## TBC1 domain family member 4 (TBC1D4), Sus scrofa

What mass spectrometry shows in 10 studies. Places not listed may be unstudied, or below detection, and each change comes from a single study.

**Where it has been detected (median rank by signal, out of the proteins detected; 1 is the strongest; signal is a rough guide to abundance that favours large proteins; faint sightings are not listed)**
- granulosa cells: #980 of 4300 (1 study)
- pancreatic ductal organoids: #1700 of 8300 (1 study)
- pituitary gland: #1900 of 6400 (1 study)
- pancreas: #2500 of 6500 (2 studies, 2400 to 2600)
- longissimus dorsi muscle: #2300 of 5100 (1 study)
- proximal colon: #2200 of 3500 (1 study)
- skeletal muscle: #2100 of 3000 (1 study)
- caudate nucleus: #3100 of 5100 (1 study)
- left ventricle: #3200 of 5000 (1 study)
- cerebral cortex: #3100 of 4600 (1 study)

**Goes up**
- 6 months vs 0 months old, large-body Lijiang pigs — longissimus dorsi muscle of large-body Lijiang pigs — 1.7-fold (n=3)
- 6 months vs 0 months old, small-body Lijiang pigs — longissimus dorsi muscle of small-body Lijiang pigs — 1.6-fold (n=3)

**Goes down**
- Duchenne muscular dystrophy model (DMD exon 52 deletion) vs wild type — skeletal muscle (tibialis cranialis) of 3.5-month-old pigs — 1.8-fold (n=3)